## Homo sapiens RBM8A (RNA-binding protein 8A) (entries 1 to 247 of 990)

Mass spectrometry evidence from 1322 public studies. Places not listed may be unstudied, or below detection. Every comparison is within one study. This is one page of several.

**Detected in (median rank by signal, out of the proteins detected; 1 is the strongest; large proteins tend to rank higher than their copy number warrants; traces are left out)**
MUTZ-3 cells | #120 of 4200 (1 study)
NT2 cells | #200 of 6100 (2 studies, 130 to 270)
MFM223 and MDA-MB-231 cells | #250 of 6900 (1 study)
mobilized peripheral blood CD34+ cells | #280 of 8300 (1 study)
stem cell-derived islets | #210 of 4700 (1 study)
H1688 cells | #150 of 2200 (1 study)
Flp-In 293 cells | #280 of 7700 (1 study)
BeWo b30 cells | #210 of 4000 (1 study)
leukemic stem/progenitor cells | #300 of 7800 (1 study)
T-ALL cells | #240 of 4800 (2 studies, 140 to 350)
OV231 cells | #330 of 7200 (1 study)
trophectoderm-like cells | #380 of 8600 (1 study)
CHME3 cells | #260 of 3800 (1 study)
A375R cells | #310 of 5600 (1 study)
MD55A3 cells | #380 of 7700 (1 study)
HEK293 Flp-In cells | #400 of 8400 (1 study)
H460 cells | #300 of 4800 (2 studies, 230 to 370)
NBL-S cells | #280 of 3900 (1 study)
OV81.2 cells | #380 of 7200 (1 study)
Merkel cell carcinoma xenograft tumor (Homo sapiens with Mus musculus) | #500 of 11000 (1 study)
colon cancer cells | #390 of 6100 (1 study)
QBI-293 cells | #430 of 7000 (1 study)
pluripotent stem cells | #400 of 5600 (1 study)
NLF cells | #320 of 3600 (1 study)
neural progenitor cells | #370 of 4700 (4 studies, 160 to 1200)
SK-BR-3 cells | #360 of 4500 (2 studies, 290 to 430)
UT-7 cells | #420 of 5900 (1 study)
OVCAR-3 cells | #470 of 7300 (3 studies, 350 to 660)
blastocyst | #420 of 5800 (1 study)
OMM2.5 cells | #330 of 3400 (1 study)
MDA-MB-436 cells | #230 of 1600 (1 study)
OPM-2 cells | #520 of 8100 (1 study)
EBC-1 cells | #410 of 5000 (2 studies, 280 to 540)
T-REx-293 cells | #500 of 7100 (2 studies, 260 to 730)
IMR-32 cells | #340 of 3200 (1 study)
BLM cells | #530 of 7700 (1 study)
KM12SM cells | #500 of 6700 (1 study)
SK-MEL-147 cells | #540 of 8000 (1 study)
T cells | #380 of 3700 (7 studies, 190 to 800)
H1299 cells | #520 of 7300 (3 studies, 270 to 860)
H1944 cells | #330 of 2700 (1 study)
glioma stem cells | #540 of 7000 (3 studies, 370 to 980)
PL-21 cells | #500 of 5700 (1 study)
kidney organoids | #410 of 3800 (2 studies, 310 to 510)
MEG-01 cells | #560 of 7300 (2 studies, 390 to 730)
Jurkat cells | #510 of 5900 (18 studies, middle half 420 to 630)
ACH-3P cells | #340 of 2600 (1 study)
A375 cells | #500 of 5600 (16 studies, middle half 370 to 830)
KM12C cells | #560 of 6800 (1 study)
AML blasts | #520 of 5800 (2 studies, 210 to 820)
chorionic villus | #180 of 680 (1 study)
neural stem cells | #630 of 8400 (2 studies, 560 to 700)
patient-derived glioblastoma cells | #440 of 4100 (1 study)
H1975 cells | #380 of 3000 (1 study)
LP-1 cells | #620 of 8100 (1 study)
UM-UC-3 cells | #500 of 5200 (1 study)
HEK293 cells | #530 of 5700 (50 studies, middle half 430 to 760)
BT40 cells | #480 of 4600 (1 study)
iPSC-derived midbrain progenitor cells | #580 of 6700 (1 study)
1411H cells | #330 of 2100 (1 study)
iPSC-derived dopaminergic neurons | #670 of 8800 (1 study)
thymus | #400 of 3100 (1 study)
NT2-D1 cells | #510 of 4800 (1 study)
COR-L24 cells | #680 of 8500 (1 study)
SK-N-BE(2)-C cells | #510 of 4700 (1 study)
143B cells | #500 of 4500 (1 study)
neural retina | #210 of 810 (1 study)
PLB-985 cells | #580 of 5900 (1 study)
SET-2 cells | #580 of 5900 (1 study)
SK-MEL-2 cells | #680 of 8000 (1 study)
prostate cancer cells | #640 of 7100 (3 studies, 550 to 700)
OCI-AML3 cells | #500 of 4300 (3 studies, 410 to 700)
SUP-T1 cells | #400 of 2700 (2 studies, 280 to 510)
OVCAR-8 cells | #600 of 6000 (3 studies, 370 to 830)
imBMEP-A cells | #460 of 3500 (1 study)
HEK293T cells | #570 of 5300 (46 studies, middle half 490 to 830)
mammary xenograft tumor (Homo sapiens with Mus musculus) | #710 of 8100 (1 study)
lung microvascular endothelial cells | #540 of 4600 (1 study)
LN-18 cells | #380 of 2300 (1 study)
SIG-M5 cells | #610 of 5800 (1 study)
LPS141 cells | #720 of 8200 (1 study)
lymphoma cell lines | #760 of 9100 (1 study)
P12-ICHIKAWA cells | #470 of 3300 (1 study)
iPSC-derived neurons | #660 of 6600 (5 studies, 470 to 1300)
umbilical cord blood | #380 of 2200 (1 study)
A431 cells | #640 of 6200 (4 studies, 410 to 1000)
RS4;11 cells | #630 of 5800 (1 study)
metastatic pancreatic ductal adenocarcinoma tumor | #690 of 7000 (1 study)
cultured cancer cells | #760 of 8300 (1 study)
OMM2.3 cells | #480 of 3300 (1 study)
HD-MB03 cells | #550 of 4300 (2 studies, 480 to 610)
bone marrow | #520 of 3800 (2 studies, 420 to 610)
CCRF-CEM cells | #510 of 3600 (1 study)
teratoma | #490 of 3400 (1 study)
colon organoids | #590 of 4800 (2 studies, 550 to 630)
GAMG cells | #720 of 7000 (2 studies, 710 to 720)
RCC4 cells | #680 of 6300 (1 study)
HPB-ALL cells | #490 of 3200 (1 study)
HEL cells | #640 of 5500 (1 study)
SW620 cells | #620 of 5000 (6 studies, 450 to 1400)
acute myeloid leukemia cells | #570 of 4300 (1 study)
HAP1 cells | #740 of 7000 (12 studies, middle half 620 to 1500)
K562 cells | #690 of 6000 (22 studies, middle half 380 to 1000)
hematopoietic stem cells | #530 of 3500 (1 study)
lentoid bodies | #840 of 8700 (1 study)
SEM cells | #810 of 8100 (1 study)
RD cells | #800 of 7700 (2 studies, 720 to 860)
RPMI-8226 cells | #710 of 6200 (2 studies, 440 to 980)
SK-HEP-1 cells | #550 of 3600 (1 study)
SD-1 cells | #690 of 5700 (1 study)
Huh7 xenograft tumor (Homo sapiens with Mus musculus) | #610 of 4400 (1 study)
LOUCY cells | #550 of 3600 (1 study)
Huh7 cells (Homo sapiens with Poliovirus) | #390 of 1800 (1 study)
ChiPS4 cells | #570 of 3900 (1 study)
intermediate monocytes | #590 of 4100 (1 study)
KARPAS-45 cells | #540 of 3400 (1 study)
EGI-1 cells | #710 of 5800 (1 study)
bladder cancer cell lines | #650 of 4900 (1 study)
Huh7 cells | #780 of 7000 (12 studies, middle half 610 to 1400)
AML cells | #710 of 5800 (4 studies, 530 to 1700)
SW480 cells | #750 of 6500 (9 studies, middle half 700 to 1300)
MCF-7 cells | #630 of 4600 (31 studies, middle half 510 to 1200)
HMy2.C1R cells | #820 of 7700 (1 study)
HGEK-16 gingival keratinocytes (Homo sapiens with Aggregatibacter aphrophilus with Aggregatibacter actinomycetemcomitans) | #540 of 3300 (1 study)
HT-1080 cells | #640 of 4600 (4 studies, 400 to 1200)
vertebra | #710 of 5700 (1 study)
memory T cells | #700 of 5500 (1 study)
PeTa cells | #570 of 3700 (1 study)
vertebra bone marrow | #700 of 5400 (1 study)
Ramos cells | #640 of 4500 (5 studies, 520 to 880)
tumor pericytes | #710 of 5600 (1 study)
22Rv1 cells | #680 of 5100 (9 studies, middle half 460 to 810)
HGEK-16 gingival keratinocytes (Homo sapiens with Aggregatibacter aphrophilus) | #550 of 3300 (1 study)
CD34+ bone marrow cells | #620 of 4100 (1 study)
HEK293T cells (Homo sapiens with Severe acute respiratory syndrome coronavirus 2) | #700 of 5200 (1 study)
A1847 cells | #640 of 4400 (1 study)
JSQ-3 cells | #550 of 3300 (1 study)
PEER cells | #570 of 3400 (1 study)
SH-SY5Y cells | #820 of 7100 (16 studies, middle half 480 to 1200)
SK-OV-3 cells | #610 of 3900 (5 studies, 400 to 1400)
HGEK-16 gingival keratinocytes (Homo sapiens with Aggregatibacter actinomycetemcomitans) | #560 of 3300 (1 study)
JHOC-5 cells | #820 of 6900 (2 studies, 560 to 1100)
KYSE-270 cells | #900 of 8300 (1 study)
ML-2 cells | #760 of 5800 (1 study)
CuFi-5 cells | #600 of 3700 (1 study)
SK-MEL-239 cells | #680 of 4700 (1 study)
PEO1 cells | #790 of 6300 (1 study)
A549-ACE2 cells (Homo sapiens with Severe acute respiratory syndrome coronavirus 2) | #750 of 5700 (3 studies, 590 to 2500)
SKM-1 cells | #770 of 6000 (1 study)
ALL-SIL cells | #570 of 3300 (1 study)
WaGa cells (Homo sapiens with Merkel cell polyomavirus) | #650 of 4200 (1 study)
umbilical vein endothelial cells | #730 of 5400 (5 studies, 540 to 1400)
KG-1a cells | #780 of 6000 (1 study)
iPSC-derived cardiomyocyte differentiation culture | #660 of 4400 (1 study)
HK-2 cells | #680 of 4600 (2 studies, 390 to 980)
iPSC-derived midbrain dopaminergic neurons | #830 of 6800 (2 studies, 540 to 1100)
ME-1 cells | #760 of 5800 (1 study)
MelJuSo cells | #720 of 5000 (2 studies, 600 to 830)
NCI-H1975 cells | #750 of 5500 (2 studies, 590 to 910)
A549-ACE2 cells | #760 of 5700 (3 studies, 600 to 2600)
pluripotent stem cell-derived neurons | #640 of 4100 (1 study)
pelvis | #750 of 5400 (1 study)
Expi293F cells | #590 of 3400 (1 study)
SaOS-2 cells | #750 of 5400 (2 studies, 730 to 770)
HSB-2 cells | #590 of 3300 (1 study)
KG-1 cells | #800 of 6000 (1 study)
U-87 MG cells | #880 of 7400 (3 studies, 730 to 1700)
HepG2 cells | #790 of 6000 (20 studies, middle half 610 to 1100)
A549 cells (Homo sapiens with Influenza A virus) | #860 of 7100 (4 studies, 590 to 1300)
AC16 cells | #830 of 6500 (2 studies, 470 to 1200)
LS180 cells | #1100 of 11000 (1 study)
MIA PaCa-2 cells | #740 of 5100 (11 studies, middle half 510 to 1100)
pelvis bone marrow | #770 of 5500 (1 study)
Mono-Mac-6 cells | #800 of 6000 (1 study)
U937 cells | #760 of 5400 (6 studies, 550 to 2000)
C3A cells | #610 of 3400 (1 study)
HSC-6 cells | #590 of 3200 (1 study)
RH36 cells | #680 of 4300 (1 study)
hCMEC/D3 cells | #780 of 5500 (2 studies)
skin tumor | #850 of 6500 (1 study)
MV4-11 cells | #840 of 6300 (6 studies, 510 to 2200)
NCI-H2030 cells | #850 of 6500 (2 studies, 760 to 940)
SeAx cells | #620 of 3500 (1 study)
OCI-AML2 cells | #770 of 5200 (2 studies, 690 to 860)
naive B cells | #610 of 3300 (2 studies, 540 to 680)
THP-1 cells | #730 of 4600 (18 studies, middle half 560 to 1100)
embryonic stem cells | #910 of 7200 (5 studies, 780 to 3700)
MM.1S cells | #800 of 5600 (8 studies, middle half 610 to 1600)
anterior lens capsule | #790 of 5500 (1 study)
MOLM-13 cells | #940 of 7600 (2 studies, 880 to 1000)
MDA-MB-415 cells | #680 of 4000 (1 study)
JeKo-1 cells | #800 of 5500 (1 study)
Panc-1 cells | #810 of 5600 (8 studies, middle half 700 to 1200)
LS174T cells | #740 of 4700 (2 studies, 580 to 910)
TT cells | #970 of 8100 (1 study)
skull | #700 of 4200 (2 studies, 520 to 890)
A549-ACE2 cells (Homo sapiens with Severe acute respiratory syndrome-related coronavirus) | #820 of 5700 (1 study)
HMC3 cells | #970 of 8100 (2 studies, 520 to 1400)
HEL92.1.7 cells | #830 of 5800 (1 study)
neuroepithelial stem cells | #620 of 3200 (1 study)
naive T cells | #800 of 5400 (1 study)
cerebral organoids | #860 of 6100 (7 studies, 470 to 4800)
HGEK-16 gingival keratinocytes | #610 of 3100 (1 study)
HepAD38 cells | #730 of 4400 (1 study)
limbal epithelial stem cells | #700 of 4100 (1 study)
PNT1A cells | #810 of 5300 (1 study)
MM6 cells | #860 of 5900 (1 study)
HCT116 cells | #800 of 5100 (34 studies, middle half 650 to 1100)
mammary epithelial and breast cancer cell lines | #740 of 4300 (1 study)
iPSC-derived cardiomyocytes | #770 of 4600 (8 studies, middle half 570 to 1200)
HEK293T cells (Homo sapiens with Human immunodeficiency virus 1) | #320 of 800 (1 study)
HaCaT cells | #710 of 3900 (7 studies, 390 to 2100)
AGS cells | #820 of 5300 (3 studies, 780 to 940)
IMR-90 cells | #980 of 7500 (1 study)
SK-N-BE(2) cells | #920 of 6600 (2 studies, 840 to 1000)
RKO cells | #830 of 5200 (9 studies, middle half 770 to 1100)
cultured adipocytes | #880 of 6000 (1 study)
iPSC-derived myoblasts | #860 of 5700 (1 study)
iPSC-derived skeletal muscle cells | #390 of 1200 (1 study)
liver metastasis | #970 of 7000 (1 study)
LS1034 cells | #1000 of 7900 (1 study)
MOLT-16 cells | #670 of 3400 (1 study)
gastric cancer cell lines | #1000 of 7500 (1 study)
EOL-1 cells | #890 of 5900 (1 study)
neural stem cell spheroids | #600 of 2600 (1 study)
iPSC-derived cardiac cells | #970 of 6800 (1 study)
NB4 cells | #820 of 4900 (2 studies, 750 to 890)
OKF6/TERT1 cells | #760 of 4100 (1 study)
pancreatic cancer cells | #930 of 6300 (3 studies, 590 to 2100)
HEK293A cells | #780 of 4400 (1 study)
OCI-AML5 cells | #910 of 5900 (1 study)
medulloblastoma | #1000 of 7700 (2 studies, 880 to 1200)
CD8+ CAR-T cells | #940 of 6400 (1 study)
ACHN cells | #690 of 3400 (1 study)
ECRF24 cells | #680 of 3300 (1 study)
amniotic fluid cells | #620 of 2700 (1 study)
U2OS cells | #830 of 4800 (20 studies, middle half 610 to 1100)
HUVEC-CS cells | #920 of 5900 (1 study)
VCaP cells | #950 of 6300 (2 studies, 770 to 1100)
proximal tubular epithelial cells | #960 of 6400 (1 study)
MKL-1 cells (Homo sapiens with Merkel cell polyomavirus) | #750 of 3900 (1 study)
dermal microvascular endothelial cells | #990 of 6700 (2 studies, 720 to 1300)
induced neurons | #920 of 5900 (5 studies, 73 to 3100)
LUHMES cells | #830 of 4700 (2 studies, 820 to 850)
peripheral blood AML blasts | #900 of 5500 (1 study)
naive pluripotent stem cells | #800 of 4300 (1 study)
B cells | #650 of 2900 (3 studies, 310 to 2800)